**GDP-L-fucose synthase (GFUS) in Equus caballus [A0A9L0SGG2]**

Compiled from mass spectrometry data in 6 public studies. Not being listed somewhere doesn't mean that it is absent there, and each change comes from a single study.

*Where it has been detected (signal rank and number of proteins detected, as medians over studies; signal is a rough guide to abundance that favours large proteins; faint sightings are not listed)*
  articular cartilage [no. 700 of 3000 (1 study)]
  endometrium [no. 610 of 2000 (1 study)]
  left atrium [no. 1300 of 2800 (2 studies, 840 to 1800)]
  deep digital flexor tendon [no. 1700 of 3900 (1 study)]
  common digital extensor tendon [no. 1700 of 3800 (1 study)]
  superficial digital flexor tendon [no. 2000 of 4600 (1 study)]
  right atrium [no. 1700 of 3000 (1 study)]
  left ventricle [no. 1700 of 2700 (1 study)]
  myofibroblasts [no. 2000 of 3200 (1 study)]